**Cerebrum positive-mode lipids in mice with adult-onset sulfatide deficiency compared with controls**

Cerebroside sulfotransferase (CST) converts galactosylceramide into sulfatide, a major myelin lipid. It was deleted in adult oligodendrocytes using a tamoxifen-inducible Plp1-CreERT driver, and Cre-negative floxed littermates served as controls. Right-hemisphere cerebrum from female mice was analysed by positive-mode shotgun lipidomics.

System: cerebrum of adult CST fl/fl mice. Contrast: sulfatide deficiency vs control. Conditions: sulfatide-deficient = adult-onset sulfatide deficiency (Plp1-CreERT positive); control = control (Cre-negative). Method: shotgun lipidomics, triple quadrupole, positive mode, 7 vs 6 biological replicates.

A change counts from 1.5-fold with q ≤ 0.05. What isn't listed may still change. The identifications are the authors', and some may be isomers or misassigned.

Of 71 compounds compared, none was higher and 11 lower in “sulfatide-deficient” than in “control”.

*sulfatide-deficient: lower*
metabolite,factor,same_direction_in,q
CAR 18:1,2×,7/7,9e-09
LPE 20:1,1.9×,7/7,0.002
HexCer 18:1;O2/25:1;O or HexCer 18:1;O2/26:0,1.8×,6/7,0.004
PC 18:0/20:2 or PC P-18:2/22:6,1.8×,7/7,0.0001
HexCer 18:1;O2/24:1;O or HexCer 18:1;O2/25:0,1.7×,7/7,0.0001
HexCer 18:1;O2/21:0;O,1.6×,7/7,0.002
HexCer 18:1;O2/22:0;O,1.6×,7/7,0.001
HexCer 18:1;O2/25:1 or HexCer 18:1;O2/24:2;O,1.6×,7/7,0.004
HexCer 18:1;O2/24:2,1.6×,7/7,0.009
HexCer 18:1;O2/22:2;O,1.6×,7/7,0.006
HexCer 18:1;O2/20:0;O,1.5×,7/7,0.004

Most of the decreases fall on hexosylceramides, a class that in brain is mainly myelin galactosylceramide. Many of these are hydroxylated or very-long-chain species. Only female cerebrum was sampled.